Co-chaperonin GroES (groES) in Francisella tularensis

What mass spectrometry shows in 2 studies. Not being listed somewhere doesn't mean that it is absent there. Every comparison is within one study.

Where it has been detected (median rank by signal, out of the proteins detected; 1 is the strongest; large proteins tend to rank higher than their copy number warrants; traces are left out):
  cultured cells [#260 of 1300 (1 study)]

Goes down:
  membrane-enriched fraction of Francisella tularensis subsp. novicida U112 cultures; lpxD1 null mutant vs wild type, both at 18 °C: 2.5x (n=3)
  membrane-enriched fraction of Francisella tularensis subsp. novicida U112 cultures; lpxL null mutant vs wild type, both at 21 °C: 1.6x (n=3)